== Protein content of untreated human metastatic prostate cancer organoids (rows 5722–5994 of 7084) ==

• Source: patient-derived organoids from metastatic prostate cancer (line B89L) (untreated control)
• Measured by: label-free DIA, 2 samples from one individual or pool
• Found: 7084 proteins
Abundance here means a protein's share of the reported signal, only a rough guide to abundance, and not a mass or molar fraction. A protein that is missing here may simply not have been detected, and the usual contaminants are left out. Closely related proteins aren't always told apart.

INTS7 (Integrator complex subunit 7): 6.7 ppm; KIAA0513 (Uncharacterized protein KIAA0513): 6.7 ppm; CXorf38 (Uncharacterized protein CXorf38): 6.7 ppm; TSC22D1 (TSC22 domain family protein 1): 6.7 ppm; GNB1L (Guanine nucleotide-binding protein subunit beta-like protein 1): 6.6 ppm; C6orf89 (Bombesin receptor-activated protein C6orf89): 6.6 ppm; MDN1 (Midasin): 6.6 ppm; LETMD1 (LETM1 domain-containing protein 1): 6.6 ppm; RFX3 (Transcription factor RFX3): 6.6 ppm.
DUSP11 (RNA/RNP complex-1-interacting phosphatase): 6.6 ppm; LOX (Protein-lysine 6-oxidase): 6.6 ppm; RNF13 (E3 ubiquitin-protein ligase RNF13): 6.6 ppm; SERINC1 (Serine incorporator 1): 6.6 ppm; PTAR1 (Protein prenyltransferase alpha subunit repeat-containing protein 1): 6.6 ppm; VMA12 (Vacuolar ATPase assembly protein VMA12): 6.6 ppm; WNK3/WNK1/WNK2 (Serine/threonine-protein kinase WNK3): 6.6 ppm; MBNL1 (Muscleblind-like protein 1): 6.6 ppm; ABT1 (Activator of basal transcription 1): 6.6 ppm.
KMT2D (Histone-lysine N-methyltransferase 2D): 6.6 ppm; SMG7 (Nonsense-mediated mRNA decay factor SMG7): 6.6 ppm; PFKFB3 (6-phosphofructo-2-kinase/fructose-2,6-bisphosphatase 3): 6.6 ppm; SH3RF1 (E3 ubiquitin-protein ligase SH3RF1): 6.6 ppm; ZNF608 (Zinc finger protein 608): 6.6 ppm; TJAP1 (Tight junction-associated protein 1): 6.6 ppm; GTF2E1 (General transcription factor IIE subunit 1): 6.6 ppm; TBPL1 (TATA box-binding protein-like 1): 6.6 ppm; SMAD5 (Mothers against decapentaplegic homolog 5): 6.6 ppm.
KANSL3 (KAT8 regulatory NSL complex subunit 3): 6.6 ppm; OTUD7B (OTU domain-containing protein 7B): 6.6 ppm; ACSM1 (Acyl-coenzyme A synthetase ACSM1, mitochondrial): 6.6 ppm; ETNK1 (Ethanolamine kinase 1): 6.6 ppm; FGF13 (Fibroblast growth factor 13): 6.6 ppm; BHLHE40 (Class E basic helix-loop-helix protein 40): 6.5 ppm; MINK1 (Misshapen-like kinase 1): 6.5 ppm; ACTR5 (Actin-related protein 5): 6.5 ppm; MTHFSD (Methenyltetrahydrofolate synthase domain-containing protein): 6.5 ppm.
UQCC5 (Ubiquinol-cytochrome c reductase complex assembly factor 5): 6.5 ppm; SLC25A44 (Solute carrier family 25 member 44): 6.5 ppm; CDC34 (Ubiquitin-conjugating enzyme E2 R1): 6.5 ppm; FLVCR1 (Choline/ethanolamine transporter FLVCR1): 6.5 ppm; MTRF1L (Peptide chain release factor 1-like, mitochondrial): 6.5 ppm; RBP7 (Retinoid-binding protein 7): 6.5 ppm; ENPP1 (Ectonucleotide pyrophosphatase/phosphodiesterase family member 1): 6.5 ppm; KBTBD2 (Kelch repeat and BTB domain-containing protein 2): 6.5 ppm; LPIN1 (Phosphatidate phosphatase LPIN1): 6.5 ppm.
CLUAP1 (Clusterin-associated protein 1): 6.5 ppm; PUS3 (tRNA pseudouridine(38/39) synthase): 6.5 ppm; CES3 (Carboxylesterase 3): 6.5 ppm; SH3PXD2A (SH3 and PX domain-containing protein 2A): 6.5 ppm; MBD3 (Methyl-CpG-binding domain protein 3): 6.5 ppm; SPC24 (Kinetochore protein Spc24): 6.5 ppm; MGRN1 (E3 ubiquitin-protein ligase MGRN1): 6.5 ppm; KLHL36 (Kelch-like protein 36): 6.5 ppm; ZNF280C (Zinc finger protein 280C): 6.5 ppm.
RIF1 (Telomere-associated protein RIF1): 6.5 ppm; ST7 (Suppressor of tumorigenicity 7 protein): 6.4 ppm; LAMC2 (Laminin subunit gamma-2): 6.4 ppm; MAP3K4 (Mitogen-activated protein kinase kinase kinase 4): 6.4 ppm; APBA1 (Amyloid-beta A4 precursor protein-binding family A member 1): 6.4 ppm; NFAT5 (Nuclear factor of activated T-cells 5): 6.4 ppm; SLC25A42 (Mitochondrial coenzyme A transporter SLC25A42): 6.4 ppm; OPTN (Optineurin): 6.4 ppm; SMG5 (Nonsense-mediated mRNA decay factor SMG5): 6.4 ppm.
GDAP2 (Ganglioside-induced differentiation-associated protein 2): 6.4 ppm; GPATCH8 (G patch domain-containing protein 8): 6.4 ppm; SH2B1 (SH2B adapter protein 1): 6.4 ppm; TDRKH (Tudor and KH domain-containing protein): 6.4 ppm; POP5 (Ribonuclease P/MRP protein subunit POP5): 6.4 ppm; NCALD (Neurocalcin-delta): 6.4 ppm; DPH1 (2-(3-amino-3-carboxypropyl)histidine synthase subunit 1): 6.4 ppm; TMEM186 (Transmembrane protein 186): 6.4 ppm; ESF1 (ESF1 homolog): 6.4 ppm.
KMT2A (Histone-lysine N-methyltransferase 2A): 6.4 ppm; PEX5 (Peroxisomal targeting signal 1 receptor): 6.4 ppm; CIT (Citron Rho-interacting kinase): 6.4 ppm; PIGQ (Phosphatidylinositol N-acetylglucosaminyltransferase subunit Q): 6.4 ppm; CDK19 (Cyclin-dependent kinase 19): 6.3 ppm; PI4KB (Phosphatidylinositol 4-kinase beta): 6.3 ppm; EPG5 (Ectopic P granules protein 5 homolog): 6.3 ppm; PROSER1 (Proline and serine-rich protein 1): 6.3 ppm; TLR3 (Toll-like receptor 3): 6.3 ppm.
MBTPS2 (Membrane-bound transcription factor site-2 protease): 6.3 ppm; CEP20 (Centrosomal protein 20): 6.3 ppm; JAK1 (Tyrosine-protein kinase JAK1): 6.3 ppm; ZNF652 (Zinc finger protein 652): 6.3 ppm; PGC (Gastricsin): 6.3 ppm; NEDD1 (Protein NEDD1): 6.3 ppm; RAF1 (RAF proto-oncogene serine/threonine-protein kinase): 6.3 ppm; RBMS2 (RNA-binding motif, single-stranded-interacting protein 2): 6.3 ppm; DAG1 (Dystroglycan 1): 6.3 ppm.
RAB8B (Ras-related protein Rab-8B): 6.3 ppm; BRD8 (Bromodomain-containing protein 8): 6.3 ppm; USP30 (Ubiquitin carboxyl-terminal hydrolase 30): 6.3 ppm; PEX16 (Peroxisomal membrane protein PEX16): 6.3 ppm; TRNAU1AP (tRNA selenocysteine 1-associated protein 1): 6.3 ppm; INTS15 (Integrator complex subunit 15): 6.3 ppm; MAU2 (MAU2 chromatid cohesion factor homolog): 6.3 ppm; KDM5A (Lysine-specific demethylase 5A): 6.3 ppm; KRI1 (Protein KRI1 homolog): 6.3 ppm.
TP53BP2 (Apoptosis-stimulating of p53 protein 2): 6.3 ppm; RAB19 (Ras-related protein Rab-19): 6.3 ppm; AR (Androgen receptor): 6.2 ppm; INTS8 (Integrator complex subunit 8): 6.2 ppm; CD82 (CD82 antigen): 6.2 ppm; YTHDC2 (3'-5' RNA helicase YTHDC2): 6.2 ppm; TPBG (Trophoblast glycoprotein): 6.2 ppm; MTERF4 (Transcription termination factor 4, mitochondrial): 6.2 ppm; RABGAP1L (Rab GTPase-activating protein 1-like): 6.2 ppm.
THAP11 (THAP domain-containing protein 11): 6.2 ppm; MED12 (Mediator of RNA polymerase II transcription subunit 12): 6.2 ppm; METTL16 (RNA N(6)-adenosine-methyltransferase METTL16): 6.2 ppm; HPS3 (BLOC-2 complex member HPS3): 6.2 ppm; TRIM14 (Tripartite motif-containing protein 14): 6.2 ppm; CSNK1E (Casein kinase I isoform epsilon): 6.2 ppm; SAT2 (Thialysine N-epsilon-acetyltransferase): 6.2 ppm; NCOA1 (Nuclear receptor coactivator 1): 6.2 ppm; ARL5B (ADP-ribosylation factor-like protein 5B): 6.2 ppm.
FBXO6 (F-box only protein 6): 6.2 ppm; CKS1B (Cyclin-dependent kinases regulatory subunit 1): 6.2 ppm; RBFA (Putative ribosome-binding factor A, mitochondrial): 6.2 ppm; STARD13 (StAR-related lipid transfer protein 13): 6.2 ppm; GNPTG (N-acetylglucosamine-1-phosphotransferase subunit gamma): 6.2 ppm; CRIP1 (Cysteine-rich protein 1): 6.2 ppm; PHF23 (PHD finger protein 23): 6.2 ppm; PNMT (Phenylethanolamine N-methyltransferase): 6.2 ppm, detected in 1 of 2; SRCIN1 (SRC kinase signaling inhibitor 1): 6.2 ppm.
UBAC1 (Ubiquitin-associated domain-containing protein 1): 6.2 ppm; ELP5 (Elongator complex protein 5): 6.2 ppm; IFIT2 (Interferon-induced protein with tetratricopeptide repeats 2): 6.2 ppm; MUL1 (Mitochondrial ubiquitin ligase activator of NFKB 1): 6.2 ppm; BANP (Protein BANP): 6.2 ppm; USP32 (Ubiquitin carboxyl-terminal hydrolase 32): 6.2 ppm; ASF1B (Histone chaperone ASF1B): 6.1 ppm; TFEB (Transcription factor EB): 6.1 ppm; TAOK2 (Serine/threonine-protein kinase TAO2): 6.1 ppm.
PUSL1 (tRNA pseudouridine synthase-like 1): 6.1 ppm; SLC4A7 (Sodium bicarbonate cotransporter 3): 6.1 ppm; ATF7IP (Activating transcription factor 7-interacting protein 1): 6.1 ppm; ABHD17B (Alpha/beta hydrolase domain-containing protein 17B): 6.1 ppm; LNX1 (E3 ubiquitin-protein ligase LNX): 6.1 ppm; DDX31 (ATP-dependent DNA helicase DDX31): 6.1 ppm; PALS2 (Protein PALS2): 6.1 ppm; KIDINS220 (Kinase D-interacting substrate of 220 kDa): 6.1 ppm; VANGL1 (Vang-like protein 1): 6.1 ppm.
TRUB2 (Pseudouridylate synthase TRUB2, mitochondrial): 6.1 ppm; TMPRSS11E (Transmembrane protease serine 11E): 6.1 ppm; THADA (tRNA (32-2'-O)-methyltransferase regulator THADA): 6.1 ppm; PCDH1 (Protocadherin-1): 6.1 ppm; WIPI1 (WD repeat domain phosphoinositide-interacting protein 1): 6 ppm; MIS12 (Protein MIS12 homolog): 6 ppm; NRDE2 (Nuclear exosome regulator NRDE2): 6 ppm; AP4B1 (AP-4 complex subunit beta-1): 6 ppm; MYORG (Myogenesis-regulating glycosidase): 6 ppm.
DENND3 (DENN domain-containing protein 3): 6 ppm; SLC38A7 (Sodium-coupled neutral amino acid transporter 7): 6 ppm; MAP1A (Microtubule-associated protein 1A): 6 ppm; LPGAT1 (Acyl-CoA:lysophosphatidylglycerol acyltransferase 1): 6 ppm; ZBTB4 (Zinc finger and BTB domain-containing protein 4): 6 ppm; SORBS3 (Vinexin): 6 ppm; SLC12A9 (Solute carrier family 12 member 9): 6 ppm; DVL2 (Segment polarity protein dishevelled homolog DVL-2): 6 ppm; ST6GAL1 (Beta-galactoside alpha-2,6-sialyltransferase 1): 6 ppm.
MCUB (Calcium uniporter regulatory subunit MCUb, mitochondrial): 6 ppm; CEP131 (Centrosomal protein of 131 kDa): 6 ppm; TXNRD3 (Thioredoxin reductase 3): 6 ppm; ECD (Protein ecdysoneless homolog): 6 ppm; UBAP1 (Ubiquitin-associated protein 1): 5.9 ppm; SMN1 (Survival motor neuron protein): 5.9 ppm; ZNF148 (Zinc finger protein 148): 5.9 ppm; RPS6KA4 (Ribosomal protein S6 kinase alpha-4): 5.9 ppm; TSC1 (Hamartin): 5.9 ppm.
FBP2 (Fructose-1,6-bisphosphatase isozyme 2): 5.9 ppm, detected in 1 of 2; SP6 (Transcription factor Sp6): 5.9 ppm; SDE2 (Splicing regulator SDE2): 5.9 ppm; EVL (Ena/VASP-like protein): 5.9 ppm; SPATS2 (Spermatogenesis-associated serine-rich protein 2): 5.9 ppm; PARD3 (Partitioning defective 3 homolog): 5.9 ppm; FBXO45 (F-box/SPRY domain-containing protein 1): 5.9 ppm; MYO10 (Unconventional myosin-X): 5.9 ppm; BLZF1 (Golgin-45): 5.9 ppm.
ERO1B (ERO1-like protein beta): 5.9 ppm; JRKL (Jerky protein homolog-like): 5.9 ppm; GALC (Galactocerebrosidase): 5.8 ppm; ADAM17 (Disintegrin and metalloproteinase domain-containing protein 17): 5.8 ppm; TOMM40L (Mitochondrial import receptor subunit TOM40B): 5.8 ppm; ZDHHC21 (Palmitoyltransferase ZDHHC21): 5.8 ppm; FNDC3B (Fibronectin type III domain-containing protein 3B): 5.8 ppm; GXYLT1 (Glucoside xylosyltransferase 1): 5.8 ppm; ANKRD16 (Ankyrin repeat domain-containing protein 16): 5.8 ppm.
ARID4A (AT-rich interactive domain-containing protein 4A): 5.8 ppm; LPCAT2 (Lysophosphatidylcholine acyltransferase 2): 5.8 ppm, detected in 1 of 2; RNF14 (E3 ubiquitin-protein ligase RNF14): 5.8 ppm; PCLAF (PCNA-associated factor): 5.8 ppm; CFAP36 (Cilia- and flagella-associated protein 36): 5.8 ppm; TXLNG (Gamma-taxilin): 5.8 ppm; IFT52 (Intraflagellar transport protein 52 homolog): 5.7 ppm; RAB11FIP5 (Rab11 family-interacting protein 5): 5.7 ppm; FMNL2 (Formin-like protein 2): 5.7 ppm.
STX6 (Syntaxin-6): 5.7 ppm; MNAT1 (CDK-activating kinase assembly factor MAT1): 5.7 ppm; COX17 (Cytochrome c oxidase copper chaperone): 5.7 ppm; MGLL (Monoglyceride lipase): 5.7 ppm; AJUBA (LIM domain-containing protein ajuba): 5.7 ppm; MAGI3 (Membrane-associated guanylate kinase, WW and PDZ domain-containing protein 3): 5.7 ppm; SOS1 (Son of sevenless homolog 1): 5.7 ppm; TGFBRAP1 (Transforming growth factor-beta receptor-associated protein 1): 5.7 ppm; ODAD4 (Outer dynein arm-docking complex subunit 4): 5.7 ppm.
SMPD2 (Sphingomyelin phosphodiesterase 2): 5.7 ppm; FBXL15 (F-box/LRR-repeat protein 15): 5.7 ppm; ZFP37 (Zinc finger protein 37 homolog): 5.7 ppm, detected in 1 of 2; CIP2A (Protein CIP2A): 5.7 ppm, detected in 1 of 2; ZNF3 (Zinc finger protein 3): 5.7 ppm; TRPT1 (tRNA 2'-phosphotransferase 1): 5.7 ppm; LIG4 (DNA ligase 4): 5.7 ppm; ERC1 (ELKS/Rab6-interacting/CAST family member 1): 5.7 ppm; LRIF1 (Ligand-dependent nuclear receptor-interacting factor 1): 5.7 ppm.
RPP25 (Ribonuclease P protein subunit p25): 5.6 ppm; ZNF417 (Zinc finger protein 417): 5.6 ppm; CSGALNACT1 (Chondroitin sulfate N-acetylgalactosaminyltransferase 1): 5.6 ppm; MCM10 (Protein MCM10 homolog): 5.6 ppm, detected in 1 of 2; ADGRF1 (Adhesion G-protein coupled receptor F1): 5.6 ppm; KCNAB2 (Voltage-gated potassium channel subunit beta-2): 5.6 ppm; AMFR (E3 ubiquitin-protein ligase AMFR): 5.6 ppm; STXBP1 (Syntaxin-binding protein 1): 5.6 ppm; CSNK1G1 (Casein kinase I isoform gamma-1): 5.6 ppm.
LRMDA (Leucine-rich melanocyte differentiation-associated protein): 5.6 ppm; RFT1 (Man(5)GlcNAc(2)-PP-dolichol translocation protein RFT1): 5.6 ppm; WAPL (Wings apart-like protein homolog): 5.6 ppm; NCAM1 (Neural cell adhesion molecule 1): 5.5 ppm; PLCD1 (1-phosphatidylinositol 4,5-bisphosphate phosphodiesterase delta-1): 5.5 ppm; BTD (Biotinidase): 5.5 ppm; PARG (Poly(ADP-ribose) glycohydrolase): 5.5 ppm; IQSEC2 (IQ motif and SEC7 domain-containing protein 2): 5.5 ppm; TBC1D13 (TBC1 domain family member 13): 5.5 ppm.
UBN1 (Ubinuclein-1): 5.5 ppm; NKX3-1 (Homeobox protein Nkx-3.1): 5.5 ppm; SCML2 (Sex comb on midleg-like protein 2): 5.5 ppm; PHLDA2 (Pleckstrin homology-like domain family A member 2): 5.5 ppm; GABPB1 (GA-binding protein subunit beta-1): 5.5 ppm; TTC4 (Tetratricopeptide repeat protein 4): 5.5 ppm; NCOA7 (Nuclear receptor coactivator 7): 5.5 ppm; TTI1 (TELO2-interacting protein 1 homolog): 5.5 ppm; MACROD2 (ADP-ribose glycohydrolase MACROD2): 5.5 ppm.
MAP4K4 (Mitogen-activated protein kinase kinase kinase kinase 4): 5.5 ppm; PDE11A (Dual 3',5'-cyclic-AMP and -GMP phosphodiesterase 11A): 5.5 ppm; ZNF446 (Zinc finger protein 446): 5.5 ppm; TAX1BP3 (Tax1-binding protein 3): 5.5 ppm, detected in 1 of 2; ABAT (4-aminobutyrate aminotransferase, mitochondrial): 5.5 ppm; SMUG1 (Single-strand selective monofunctional uracil DNA glycosylase): 5.5 ppm; RAB30 (Ras-related protein Rab-30): 5.5 ppm; BTN2A1 (Butyrophilin subfamily 2 member A1): 5.5 ppm; GLB1L (Beta-galactosidase-1-like protein): 5.5 ppm.
CAP2 (Adenylyl cyclase-associated protein 2): 5.4 ppm; MTO1 (5-taurinomethyluridine-[tRNA] synthase subunit MTO1, mitochondrial): 5.4 ppm; DKKL1 (Dickkopf-like protein 1): 5.4 ppm; SESN2 (Sestrin-2): 5.4 ppm; ELMO2 (Engulfment and cell motility protein 2): 5.4 ppm; PRPF40B (Pre-mRNA-processing factor 40 homolog B): 5.4 ppm; CCDC50 (Coiled-coil domain-containing protein 50): 5.4 ppm; STRADA (STE20-related kinase adapter protein alpha): 5.4 ppm; HOMEZ (Homeobox and leucine zipper protein Homez): 5.4 ppm.
TEP1 (Telomerase protein component 1): 5.4 ppm; WWOX (WW domain-containing oxidoreductase): 5.4 ppm; EML1 (Echinoderm microtubule-associated protein-like 1): 5.4 ppm; CREBBP (CREB-binding protein): 5.4 ppm; CAMSAP2 (Calmodulin-regulated spectrin-associated protein 2): 5.4 ppm; ARL15 (ADP-ribosylation factor-like protein 15): 5.4 ppm; LTBP3 (Latent-transforming growth factor beta-binding protein 3): 5.4 ppm; TPX2 (Targeting protein for Xklp2): 5.4 ppm; NTHL1 (Endonuclease III-like protein 1): 5.3 ppm.
RBMXL1 (RNA binding motif protein, X-linked-like-1): 5.3 ppm; ARL14EP (ARL14 effector protein): 5.3 ppm; STEEP1 (STING ER exit protein): 5.3 ppm.